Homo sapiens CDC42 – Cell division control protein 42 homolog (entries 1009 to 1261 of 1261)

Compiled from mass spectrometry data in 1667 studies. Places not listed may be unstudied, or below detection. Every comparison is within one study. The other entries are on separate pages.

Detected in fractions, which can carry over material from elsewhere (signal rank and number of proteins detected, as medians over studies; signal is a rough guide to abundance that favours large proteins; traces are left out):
IMR-90 cells, soluble fraction: #580 of 7100 (1 study)
ascites, extracellular vesicles: #280 of 1600 (2 studies, 65 to 490)
endothelial cells, extracellular vesicles: #230 of 1100 (1 study)
HEK293T cells, extracellular vesicles: #340 of 2300 (4 studies, 270 to 540)
neuroblastoma xenograft, plasma membrane: #460 of 4300 (1 study)
angular gyrus, sarkosyl-insoluble fraction: #610 of 7500 (1 study)
blood plasma, extracellular vesicles: #260 of 1200 (6 studies, 62 to 570)
HEK293 cells, cytosol: #340 of 2200 (2 studies, 130 to 560)
HEK293F cells, microsomes: #440 of 3500 (1 study)
kidney organoids, cellular fraction: #480 of 4100 (1 study)
kidney tubulointerstitium, cellular fraction: #330 of 2000 (1 study)
T24 cells, extracellular matrix: #220 of 880 (1 study)
aortic valve, extracellular vesicles: #230 of 900 (1 study)
IMR-5 cells, plasma membrane: #520 of 4500 (1 study)
kidney organoids, extracellular matrix: #460 of 3500 (1 study)
brain, extracellular matrix: #280 of 1200 (1 study)
Jurkat cells, SMA-resistant membranes: #310 of 1500 (1 study)
MIHA cells, extracellular vesicles: #340 of 1800 (1 study)
carotid atherosclerotic plaque, extracellular vesicles: #250 of 900 (1 study)
N/TERT keratinocytes, cell surface: #440 of 2800 (1 study)
liver, RIPA-soluble fraction: #400 of 2200 (1 study)
cerebral cortex, synaptoneurosomes: #630 of 5400 (1 study)
bronchoalveolar lavage fluid, depleted of abundant proteins: #350 of 1700 (1 study)
MDA-MB-231 cells, sheddome supernatant: #390 of 2100 (1 study)
HUVEC, extracellular matrix deposit: #360 of 1700 (1 study)
bone marrow, extracellular vesicles: #270 of 950 (1 study)
brain microvascular endothelial cells, extracellular vesicles: #350 of 1500 (3 studies, 260 to 370)
OVCAR-8 cells, cell surface: #320 of 1300 (1 study)
fibroblasts, cytosol: #700 of 6100 (1 study)
adipocytes, extracellular vesicles: #280 of 920 (1 study)
fetal cortex cerebroids, soluble ECM fraction: #480 of 2800 (1 study)
fibroblasts, cytosol (Homo sapiens with Murine respirovirus): #700 of 5900 (1 study)
MEG-01 cells, secretome: #440 of 2300 (1 study)
aorta, whole extract: #410 of 2000 (1 study)
RPE1 cells, chromatin: #630 of 4600 (1 study)
HL-60 cells, SMA-resistant membranes: #340 of 1400 (1 study)
LNCaP cells, extracellular vesicles: #580 of 3800 (1 study)
retina, lysis buffer extract: #620 of 4400 (1 study)
hippocampus, lysis buffer extract: #620 of 4300 (1 study)
skin, cellular extract: #360 of 1500 (1 study)
metastatic melanoma tissue, extracellular vesicles: #740 of 6000 (1 study)
RPE1 cells, DNA-protein cross-links: #450 of 2200 (1 study)
AGS cells, extracellular vesicles (Homo sapiens with Helicobacter pylori): #380 of 1600 (1 study)
Brodmann area 39 cortex, sarkosyl-insoluble fraction: #340 of 1200 (1 study)
HEK293 cells, exported nanoparticle-condensate complexes: #490 of 2500 (1 study)
AGS cells, extracellular vesicles: #370 of 1400 (1 study)
SK-BR-3 cells, membranes: #510 of 2500 (1 study)
JEG-3 cells, extracellular vesicles: #420 of 1600 (1 study)
AMO-1 cells, cell surface: #550 of 2800 (2 studies, 460 to 640)
MDA-MB-231 cells, culture medium: #450 of 1900 (2 studies, 120 to 770)
HCT116 cells, mitochondria: #540 of 2700 (1 study)
pancreatic cancer cell lines, cell surface: #620 of 3600 (1 study)
fibroblasts, mitochondria: #510 of 2300 (1 study)
cerebral cortex, sarkosyl-insoluble fraction: #460 of 1800 (1 study)
BEAS-2B cells, cytoplasm: #660 of 3800 (1 study)
lung, insoluble fraction: #400 of 1400 (1 study)
HEK293 cells, soluble fraction: #710 of 4300 (1 study)
HCT116 cells, nucleus: #640 of 3500 (1 study)
KM12L4a cells, culture medium: #570 of 2700 (1 study)
virions (Zaire ebolavirus with Homo sapiens): #630 of 3300 (1 study)
iPSC-derived motor neurons, synaptosomes: #640 of 3300 (1 study)
SH-SY5Y cells, mitochondria: #600 of 3000 (1 study)
K562 cells, mitochondria: #640 of 3100 (1 study)
HEK293T cells, mitochondria: #600 of 2800 (3 studies, 360 to 660)
WI-26 fibroblasts, culture medium: #510 of 2000 (1 study)
lung adenocarcinoma cell lines, membranes: #540 of 2200 (1 study)
K562 cells, mitochondria soluble fraction: #550 of 2200 (1 study)
aorta, heparin cation exchange peak: #510 of 1900 (1 study)
SU-DHL-5 cells, chromatin: #690 of 3400 (1 study)
NCI-H358 cells in decellularized lung scaffold, extracellular matrix extract (Homo sapiens with Rattus norvegicus): #650 of 3000 (1 study)
breast fibroblasts, extracellular vesicles: #520 of 1900 (1 study)
brain, sarkosyl-insoluble fraction: #600 of 2500 (1 study)
hippocampus, RIPA buffer extract: #780 of 4200 (1 study)
SW480 cells, culture medium: #880 of 5100 (1 study)
fetal cortex cerebroids, cellular CHAPS-soluble fraction: #640 of 2700 (1 study)
HCT116 cells, cytoplasm: #710 of 3200 (1 study)
RPMI 8226 cells, cell surface: #730 of 3400 (1 study)
retinal pigment epithelium, mitochondria-enriched fraction: #820 of 4100 (1 study)
HUVEC, culture medium: #720 of 3100 (1 study)
ASC52telo cells, extracellular vesicles: #800 of 3700 (1 study)
K562 cells, NP-40-soluble fraction: #970 of 5400 (1 study)
foreskin fibroblasts, nucleus: #880 of 4500 (1 study)
rhabdomyosarcoma cells, membranes: #890 of 4500 (1 study)
KG-1a cells, SMA-resistant membranes: #720 of 2700 (1 study)
U2OS cells, microtubule-enriched residue: #760 of 2800 (1 study)
pancreatic ductal adenocarcinoma cells, secretome: #800 of 3100 (1 study)
HEK293T cells, FUS droplets: #700 of 2400 (1 study)
liver, microsomes: #900 of 3800 (1 study)
HAP1 cells, mitochondria: #780 of 2700 (1 study)
HBEC34-KT cells, culture medium: #1100 of 5000 (1 study)
K562 cells, lysosomes: #950 of 3700 (1 study)
HEK293 cells, Sarkosyl-soluble fraction: #910 of 3300 (1 study)
HEK293F cells, nucleus: #1200 of 5100 (1 study)
HEK293 cells, nucleoplasm: #980 of 3400 (1 study)
fibroblasts, organelles: #1400 of 6700 (1 study)
HEK293T cells, REEP5-positive ER membrane vesicles: #1000 of 3700 (1 study)
cerebral cortex, microvessels: #1400 of 6100 (1 study)
fibroblasts, organelles (Homo sapiens with Murine respirovirus): #1500 of 6700 (1 study)
HEK293T cells, microsomes: #1500 of 6400 (1 study)
HEK293 cells, chromatin: #1300 of 4500 (1 study)
naive pluripotent stem cells, chromatin: #1600 of 5600 (1 study)
LS1034 cells, culture medium: #1600 of 5700 (1 study)

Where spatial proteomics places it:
plasma membrane: MRC-5 cells, fibroblasts, HFFF2 cells, HEK293 cells, U2OS cells, THP-1 cells, iNeurons
cytosol: U2OS cells, SGBS adipocytes, SGBS preadipocytes, THP-1 cells, A549 cells

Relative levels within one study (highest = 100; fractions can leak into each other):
HBMEC/ciB cells plasma membrane 100, hCMEC/D3 cells plasma membrane 79, HBMEC/ciB cells crude membranes 66, hCMEC/D3 cells crude membranes 47
Kupffer cells 100, hepatic stellate cells 38, liver sinusoidal endothelial cells 22, hepatocytes 20
foreskin fibroblasts 100, induced pluripotent stem cells 48, embryoid bodies 47
foreskin fibroblasts 100, embryoid bodies 57, embryonic stem cells 55
PL-21 cells 100, MM1 cells 93, SD-1 cells 92, ME-1 cells 85, down to SET-2 cells 26
TALL-104 cells 100, CCRF-HSB-2 cells 69, ALL-SIL cells 62, COG-LL-356h cells 61, down to Jurkat cells 29
HUVEC 100, iPSC-derived endothelial cells 77, induced pluripotent stem cells 40
fractions of trophectoderm stem cells: extracellular vesicles 100, whole 7, nanovesicles 6
SK-N-AS cells 100, CAL-33 cells 91, Jurkat cells 82, HEK293T cells 42
RPE1 cells 100, U2OS cells 83, HCT116 cells 54, HEK293T cells 38
AsPC-1 cells 100, Panc 10.05 cells 61, PANC-1 cells 33, HPAC cells 29, down to MIA PaCa-2 cells 16
SK-OV-3 cells 100, JHOC-5 cells 78, KURAMOCHI cells 74, CaOV3 cells 68, down to A2780 cells 35
fractions of DiFi cells: extracellular vesicles 100, heavy extracellular vesicles 34

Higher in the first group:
term vs second trimester gestation — extracellular vesicles isolated from human amniotic fluid — 1.7-fold (n=6)
EBV infection (2 days) vs uninfected — primary B cells isolated from human peripheral blood and cultured — 1.6-fold (n=3)
hESC-macrophage engraftment vs no macrophages, day 3 — engineered cardiac microtissues from human embryonic stem cell-derived cardiomyocytes and fibroblasts — 1.6-fold (n=7)
hESC-macrophage engraftment vs no macrophages, day 14 — engineered cardiac microtissues from human embryonic stem cell-derived cardiomyocytes and fibroblasts — 1.5-fold (n=9)
day 43 vs day 0 of differentiation — human cerebral organoids derived from stem cells — 1.3-fold (n=4)
day 70 vs day 0 of differentiation — human cerebral organoids derived from stem cells — 1.4-fold (n=4)
day 120 vs day 0 of differentiation — human cerebral organoids derived from stem cells — 1.4-fold (n=4)
cortical organoids (IDMA medium) vs undifferentiated iPSCs — 10-week cortical organoids differentiated from human induced pluripotent stem cells vs human induced pluripotent stem cells (UCLiOO017-A-1 line) — 5.4-fold (n=3)
cortical organoids (BrainPhys medium) vs undifferentiated iPSCs — 10-week cortical organoids differentiated from human induced pluripotent stem cells vs human induced pluripotent stem cells (UCLiOO017-A-1 line) — 3.3-fold (n=3)
120 days of differentiation vs undifferentiated stem cells — human neocortex-derived neuroepithelial stem cell cultures — 2-fold (n=2)
embryoid body differentiation vs undifferentiated stem cells — embryoid bodies differentiated from human HS980 embryonic stem cells vs human HS980 embryonic stem cells — 1.6-fold (n=3)
MG132 vs DMSO in complete medium — human HEK293T cells — 2.2-fold (n=4)
MG132 vs DMSO in cysteine-free medium — human HEK293T cells — 3.3-fold (n=4)
MLN4924 vs DMSO in cysteine-free medium — human HEK293T cells — 2.5-fold (n=4)
sodium butyrate (0.5 mM, 5 days) vs undifferentiated — human HL-60 clone 15 cells — 1.6-fold (n=4)
sodium butyrate plus IL-5 (5 days) vs undifferentiated — human HL-60 clone 15 cells — 1.7-fold (n=4)
5 uM alpha-amanitin (24 h) vs DMSO control — secretome (conditioned medium) of human Huh-7 cells — 1.4-fold (n=2)
day 7 vs day 0 of differentiation — human imBMEP-A immortalized bone marrow erythroid progenitor cells — 1.9-fold (n=8)
induced hepatocytes vs iPSCs, both control — induced hepatocytes differentiated from human iPSCs in culture vs human induced pluripotent stem cells — 1.9-fold (n=5)
9 days of differentiation vs undifferentiated iPSCs — human iPSC-derived NGN2-induced glial-free excitatory neurons (igNeurons) differentiated from iPSCs — 1.8-fold (n=3)
day 40 neurons vs undifferentiated iPSCs — human iPSC-derived NGN2-induced glial-free excitatory neurons (igNeurons) differentiated from iPSCs — 2.5-fold (n=3)
day 7 of neuronal induction vs undifferentiated iPSCs — human iPSC-derived cells carrying doxycycline-inducible NGN2, cultured feeder-free — 1.5-fold (n=3)
pro-fibrotic conditions (no bFGF, higher seeding density) vs control (bFGF) — decellularized extracellular matrix deposited by iPSC-derived cardiac fibroblasts — 2-fold (n=3)
iPSC-derived endothelial cells (day 21) vs undifferentiated iPSCs — human iPSC-derived endothelial cells vs human induced pluripotent stem cells — 2-fold (n=3)
day 17 of differentiation vs day 0 — human induced pluripotent stem cells differentiated into keratinocytes in culture — 2.1-fold (n=5)
day 5 vs day 0 of doxycycline-induced NGN3 differentiation — human NGN3-inducible iPSC-derived neurons (NGN3m line) differentiated in culture — 1.9-fold (n=3)
day 5 vs day 3 of doxycycline-induced NGN3 differentiation — human NGN3-inducible iPSC-derived neurons (NGN3m line) differentiated in culture — 1.6-fold (n=3)
day 11 of differentiation vs day 0 iPSCs — human Ff-I01 iPSCs differentiated into hepatocyte-like cells in 2D culture — 1.4-fold (n=3)
day 13 of differentiation vs day 0 iPSCs — human Ff-I01 iPSCs differentiated into hepatocyte-like cells in 2D culture — 1.8-fold (n=3)
day 17 of differentiation vs day 0 iPSCs — human Ff-I01 iPSCs differentiated into hepatocyte-like cells in 2D culture — 2.9-fold (n=2)
day 21 of differentiation vs day 0 iPSCs — human Ff-I01 iPSCs differentiated into hepatocyte-like cells in 2D culture — 2.3-fold (n=3)
PMA vs untreated, in SNORD91A-inactivated cells — human K562 cells with SNORD91A gene inactivated — 1.5-fold (n=4)
severe alcohol-related hepatitis vs healthy liver — RIPA-insoluble protein fraction of human liver tissue — 1.5-fold (n=11)
severe alcohol-related hepatitis vs alcohol-related cirrhosis — RIPA-insoluble protein fraction of human liver tissue — 1.7-fold (n=11)
10 nM R1881 vs ethanol vehicle — human LNCaP cells grown in charcoal-stripped serum medium — 1.6-fold (n=3)
day 15 of differentiation vs day 0, wild type — human LUHMES cells differentiated towards neurons in culture — 2.3-fold (n=3)
palbociclib (7 days) vs DMSO — serum-free culture medium of human MDA-MB-231 breast cancer cells — 1.5-fold (n=3)
3D neurosphere culture vs 2D monolayer culture — iPSC-derived neural stem cells from human donors — 1.8-fold (n=5)
day 8 vs day 0 of neuronal induction, 2D culture — human ReNcell neural stem cells differentiated into neurons — 1.7-fold (n=2)
day 8 vs day 0 of neuronal induction, 3D culture — human ReNcell neural stem cells differentiated into neurons — 1.6-fold (n=2)
day 18 vs day 0 of neuronal induction, 3D culture — human ReNcell neural stem cells differentiated into neurons — 1.5-fold (n=2)
formic acid vs water resuspension of the pellet — proteinase K-resistant amyloid-enriched pellet from human RT4 bladder cancer cells — 15-fold (n=3)
retinoic acid in 10% FBS for 6 days vs undifferentiated — human SH-SY5Y neuroblastoma cells — 1.7-fold (n=3)
2 days after wounding vs 1 day after wounding — full-thickness skin biopsies from leg wounds of healthy older adults — 1.4-fold (n=14)
periprosthetic joint infection vs non-infectious arthroplasty failure — sonicate fluid from arthroplasty components removed at revision surgery from people — 1.9-fold (n=24)
postoperative leakage vs no leakage, day 3 after surgery — postoperative abdominal drain fluid from patients after pancreatic surgery — 1.8-fold (n=14)
TNF plus cycloheximide (4 h) vs before treatment — culture supernatant of human THP-1 cells — 2.3-fold (n=4)
TNF plus cycloheximide (24 h) vs before treatment — culture supernatant of human THP-1 cells — 1.8-fold (n=4)
H2O2 (60 min) vs untreated — chromatin fraction of human U2OS cells — 1.6-fold (n=4)

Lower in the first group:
22Rv1 prostate cancer cells vs benign RWPE-1 cells, both in MEM — human 22Rv1 prostate cancer cells vs human RWPE-1 benign prostate epithelial cells — 1.5-fold (n=3)
thalidomide-degrader-resistant vs parental — human A1847 ovarian cancer cells — 1.7-fold (n=4)
ARDS vs healthy control — sorted CD14++CD16- classical blood monocytes of adults — 2.1-fold (n=4)
development group (neonates and infants) vs children and adults — brain microvessels isolated from post-mortem human cortex — 1.6-fold (n=10)
iPSC 201B7 vs parental dermal fibroblasts — human induced pluripotent stem cells 201B7 vs human dermal fibroblasts HDF1388 in culture — 2.7-fold (n=3)
chronic BRAF-inhibitor resistant vs parental, both DMSO-treated — human K029A melanoma cells — 1.3-fold (n=3)
LNCaP prostate cancer cells vs benign RWPE-1 cells, both in MEM — human LNCaP prostate cancer cells vs human RWPE-1 benign prostate epithelial cells — 2-fold (n=3)
lung adenocarcinoma vs matched adjacent normal lung — surgically resected lung tissue from lung adenocarcinoma patients — 2-fold (n=22)
HPV8-E7 wild type vs empty vector — culture supernatant of human N/TERT keratinocytes grown on fibronectin — quantified only in empty vector (n=6)
500 nM decitabine vs untreated — human SKOV3-IP1 ovarian cancer cells — 1.6-fold (n=3)
oxaliplatin vs untreated, both with OGT knockdown — human SW620 colorectal cancer cells — 1.8-fold (n=3)
chronic vs acute stimulation at day 6 — in vitro stimulated primary human T cells — 1.9-fold (n=3)
chronic vs acute stimulation at day 8 — in vitro stimulated primary human T cells — 2-fold (n=3)
MVA infection with cytosine arabinoside (12 h) vs mock-infected (12 h) — PMA-differentiated human THP-1 macrophages — 1.3-fold (n=2)
M1 polarisation (IFN-γ and LPS) vs unpolarised M0 — serum-free conditioned medium from PMA-differentiated human THP-1 macrophages — 1.8-fold (n=3)
temozolomide for 6 days vs untreated — human U251 glioblastoma cells under continuous temozolomide treatment — 1.6-fold (n=5)
recipients 4 weeks after transplantation vs donors before transplantation — urine of people in living kidney transplantation — 1.8-fold (n=23)

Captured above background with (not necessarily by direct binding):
PLIN1-APEX2 labeling vs negative control without H2O2, both with forskolin — neutravidin pull-downs of biotinylated proteins from human adipocytes differentiated in culture from adipose-derived progenitor cells — 2.8-fold (n=3)
extracellular vesicles vs conditioned medium — extracellular vesicles from primary human adipose-derived stem/stromal cells cultured in serum-free medium vs conditioned medium of primary human adipose-derived stem/stromal cells cultured in serum-free medium — quantified only in ASC vesicles (n=3)
C15TeOPP probe vs FPP control — streptavidin pull-downs of OSTAC-biotinylated proteins from human AML-3 leukemia cells — 5.7-fold (n=3)
CLN3-HA pull-down under starvation vs control pull-down — anti-HA immunoprecipitates from human ARPE19 cells with doxycycline-inducible CLN3-HA — 2.7-fold (n=3)
extracellular vesicles vs conditioned medium — extracellular vesicles from primary human dermal fibroblasts cultured in serum-free medium vs conditioned medium of primary human dermal fibroblasts cultured in serum-free medium — quantified only in DF vesicles (n=3)
nsp1-BioID2 pull-down vs BioID2-HA control pull-down — streptavidin pull-downs of biotinylated proteins from human HEK293 cells expressing BioID2 fusions — quantified only in nsp1-BioID2 (n=2)
APEX2-CFTR WT pull-down vs non-transfected cells — streptavidin pull-downs of biotinylated proteins from human HEK293 cells — quantified only in APEX2-CFTR WT (n=3)
SLC12A6 pull-down vs GFP-SH control pull-down — Strep-Tactin pull-downs from human HEK293 cells with doxycycline-induced tagged protein expression — 33-fold (n=2)
APEX2-SEC12 vs APEX2 alone, in TECPR2 mutant cells — human 293T cells expressing APEX2 alone or APEX2-tagged ER exit site components — quantified only in MUT SEC12 (n=4)
APEX2-SEC13 vs APEX2 alone, in TECPR2 mutant cells — human 293T cells expressing APEX2 alone or APEX2-tagged ER exit site components — quantified only in MUT SEC13 (n=4)
APEX2-SEC23B vs APEX2 alone, in TECPR2 mutant cells — human 293T cells expressing APEX2 alone or APEX2-tagged ER exit site components — quantified only in MUT SEC23B (n=4)
SFB-FAM134B pull-down vs SFB-empty pull-down, both with non-targeting siRNA — pull-downs of SFB-tagged proteins from human HEK293T cells — 2.3-fold (n=3)
TOMM22-FLAG pull-down vs empty vector pull-down, both after tBu-PhoX crosslinking — anti-FLAG pull-downs from mitochondria of human HEK293T cells — 3-fold (n=5)
Cdc42-GFP pull-down vs GFP alone, infected with Neisseria meningitidis — anti-GFP pull-downs from hTERT-immortalized human umbilical vein endothelial cells — quantified only in Cdc42, infected (n=3, technical repeats)
His-VHHp62 pull-down vs beads without VHHp62 — anti-His magnetic bead pull-downs from lysates of human Huh7 cells — 4.5-fold (n=3)
galectin-9 IP vs isotype IgG IP — anti-galectin-9 immunoprecipitates from human monocyte-derived dendritic cells vs anti-IgG isotype control immunoprecipitates from human monocyte-derived dendritic cells — quantified only in Gal9 IP (n=3)
EVI1 IP vs IgG IP, in 4x PLASS control cells — anti-EVI1 immunoprecipitates from nuclear lysates of human MUTZ3 cells vs IgG control immunoprecipitates from nuclear lysates of human MUTZ3 cells — quantified only in EVI1 IP PLASS (n=3)
Ac4GalNAz-labelled pull-down vs vehicle (DMSO) pull-down — streptavidin pull-downs of newly synthesized extracellular matrix proteins from human NCI-H358 lung carcinoma cells grown in decellularized rat lung scaffolds — 3.1-fold (n=3)
farnesyl-azide labeled pull-down vs unlabeled control — farnesyl-azide pull-downs from human NCI-H727 lung cancer cells — 2.4-fold (n=3)
endocytosed biotinylated capture vs control capture, hypoxia — streptavidin pull-downs from patient-derived glioblastoma culture U3047MG — quantified only in Endocytosed hypoxia (n=3)
APEX2-CCNF biotinylation with biotin-phenol vs without biotin-phenol — streptavidin pull-downs from human SH-SY5Y cells stably expressing myc-APEX2-CCNF — quantified only in with biotin-phenol (n=3)
poly(I:C) vs poly(C) — nucleic acid affinity pull-downs from lysates of human THP-1 cells — 3.4-fold (n=4)
FRS2-APEX2 pull-down vs FRS2-mNeonGreen no-APEX control, in serum-free medium — streptavidin pull-downs of biotin-phenol-labeled proteins from human UW228 medulloblastoma cells expressing FRS2 fusions — 2.4-fold (n=3)

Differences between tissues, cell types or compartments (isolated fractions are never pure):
embryonal carcinoma cells vs foreskin fibroblasts — Homo sapiens — 1.6-fold lower (n=3)
primary adipocytes vs stromal vascular fraction — Homo sapiens — 1.5-fold lower (n=7)
blood outgrowth endothelial cells vs umbilical vein endothelial cells, both untreated — Homo sapiens — 1.6-fold higher (n=3)
density fraction 4 (endo-lysosomal-enriched EVs) vs fraction 1 (plasma membrane-enriched EVs) — extracellular vesicles isolated by density gradient from postmortem brain tissue of individuals with Alzheimer's disease — 2.5-fold lower (n=8)
density fraction 7 (mitochondria-enriched EVs) vs fraction 4 (endo-lysosomal-enriched EVs) — extracellular vesicles isolated by density gradient from postmortem brain tissue of individuals with Alzheimer's disease — 1.6-fold lower (n=8)
density fraction 8 vs fraction 1 — extracellular vesicles isolated by density gradient from postmortem brain tissue of individuals with Alzheimer's disease — 3.4-fold lower (n=5)
immune-enriched vs tumor-enriched cellular neighborhood — archival FFPE triple-negative breast cancer tissue, laser-microdissected cellular neighborhoods — 1.9-fold higher (n=4)
P1 subpopulation vs unfractionated bulk sEVs — Homo sapiens cardiac progenitor cells extracellular vesicles — 2.1-fold higher (n=4)
P1 vs P2 subpopulation — small extracellular vesicles from human cardiac progenitor cell cultures, SEC-separated — 1.6-fold higher (n=4)
nucleus vs cytosol, resting cells — Homo sapiens CD4+ T cells — 3.5-fold lower (n=3)
membrane/organelle fraction vs cytosol, resting cells — Homo sapiens CD4+ T cells — 1.9-fold lower (n=3)
isolated cerebral vessels vs bulk cortical tissue — cortical brain tissue of healthy adult humans — 3.7-fold lower (n=4)
supermeres vs extracellular vesicle pellet, 2D culture — conditioned medium of human DiFi colorectal cancer cells — 2.8-fold lower (n=3)
non-vesicular fraction vs small EVs — conditioned medium of human DiFi colorectal cancer cells grown in a 3D hollow-fiber bioreactor — quantified only in Small EVs (n=4)
embryonic stem cells vs foreskin fibroblasts — Homo sapiens — 1.8-fold lower (n=3)
fibroblasts vs embryonic stem cells — Homo sapiens — 1.6-fold higher (n=3)
fibroblastic foci vs IPF alveoli — laser-capture microdissected formalin-fixed lung tissue from humans — 1.8-fold higher (n=12)
fibroblasts vs iPSCs — Homo sapiens — 2.1-fold higher (n=3)
foreskin fibroblasts vs H9 embryonic stem cells — Homo sapiens — 1.8-fold higher (n=3)
foreskin fibroblasts vs HS980 embryonic stem cells — Homo sapiens — 1.6-fold higher (n=3)
nuclear vs cytoplasmic fraction, mock-infected — Homo sapiens foreskin fibroblasts — 2.8-fold lower (n=3)
plasma membrane vs crude membrane in hCMEC/D3 cells — Homo sapiens hCMEC/D3 cells — 1.6-fold higher (n=3)
nuclear fraction vs cytoplasmic fraction — Homo sapiens HEK293F cells — 3.3-fold lower (n=4)
microsomes vs cell lysate — human HEK293T cells expressing cleavable epitope-tagged SEC61b — 1.3-fold higher (n=3)
hepatic stellate cells vs hepatocytes — Homo sapiens — 2-fold higher (n=3)
HT-29 cells vs iPSCs — Homo sapiens — 1.6-fold higher (n=3)
HUVECs vs iPSCs — Homo sapiens — 2.2-fold higher (n=3)
neurites vs somata, wild-type ZNF804A — Homo sapiens iPSC-derived cortical neurons — 3.3-fold higher (n=5)
CD44-negative GLAST-negative oligodendrocyte-like cells vs CD44-positive GLAST-positive astrocyte-like cells — sorted cells of the IDH1-mutant astrocytoma-derived line LGG275 after growth factor withdrawal — 1.7-fold lower (n=3)
low-density vs normal-density neutrophils, both after surgery — Homo sapiens — 3.3-fold lower (n=4)
extracellular vesicle fraction vs soluble factor fraction — serum-free conditioned medium of human MRC5 lung fibroblasts — 2.4-fold higher (n=5)
PC3 vs 22RV1 cells, both vehicle controls in full medium — Homo sapiens — 1.6-fold higher (n=2)
SCC-25 cells vs HSC-6 cells — Homo sapiens — 1.5-fold higher (n=3)
skull vs pelvis — Homo sapiens — 1.7-fold lower (n=15)
skull vs vertebra — Homo sapiens — 1.6-fold lower (n=15)
small extracellular vesicles vs cell lysate — human SW480 colorectal cancer cells — 5.9-fold higher (n=3)
large extracellular vesicles vs cell lysate — human SW480 colorectal cancer cells — 5.5-fold higher (n=3)
small membrane-bound remnants vs cell lysate — human SW480 colorectal cancer cells — 2.1-fold higher (n=3)
small extracellular vesicles vs cell lysate — human SW620 colorectal cancer cells — 6.1-fold higher (n=3)
large extracellular vesicles vs cell lysate — human SW620 colorectal cancer cells — 6-fold higher (n=3)
small membrane-bound remnants vs cell lysate — human SW620 colorectal cancer cells — 2.2-fold higher (n=3)
extracellular vesicles vs whole cell lysate — Homo sapiens trophectoderm stem cells — 15-fold higher (n=6)
whole adipose tissue vs stromal vascular fraction — Homo sapiens — 1.7-fold lower (n=7)

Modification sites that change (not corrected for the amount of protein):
K163 ubiquitination (GlyGly on lysine) (P60953): CSK inhibitor (5 min) vs DMSO — human TMD8 B-cell lymphoma cells — 2.5-fold higher (n=2)
T108 phosphorylation (P60953): 10% serum (10 min) vs untreated — human cardiac myocytes (HCM) in culture — 5.4-fold lower (n=4)
T108 phosphorylation (P60953): 10% serum (10 min) vs untreated — human ML-1 cells — 3-fold lower (n=4)
T161 phosphorylation (P60953): 10% serum (10 min) vs untreated — human cardiac myocytes (HCM) in culture — 4.3-fold higher (n=4)